E3 ubiquitin-protein ligase (Dmel\CG2681), Drosophila melanogaster

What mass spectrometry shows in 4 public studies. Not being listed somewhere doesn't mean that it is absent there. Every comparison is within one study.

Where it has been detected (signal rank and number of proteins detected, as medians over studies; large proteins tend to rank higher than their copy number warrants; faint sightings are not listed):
  larva [rank 2700 of 5100 (2 studies, 2300 to 3000)]
  prepupa [rank 3800 of 6900 (1 study)]

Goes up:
  dissected guts of adult female Drosophila melanogaster | P. entomophila infection (16 h) vs uninfected | 1.5-fold (n=5)
  whole third instar Drosophila melanogaster larvae | heterozygous atg2 mutation vs mtDNA mutator alone | 1.7-fold (n=4)
  whole third instar Drosophila melanogaster larvae | heterozygous dilp1 mutation vs mtDNA mutator alone | 1.8-fold (n=4)

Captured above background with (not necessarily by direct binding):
  streptavidin pull-downs from testes lysates of Drosophila expressing GFP nanobody-TurboID | Cmb:GFP with GFP nanobody-TurboID vs flies without Cmb:GFP | 2.8-fold (n=3)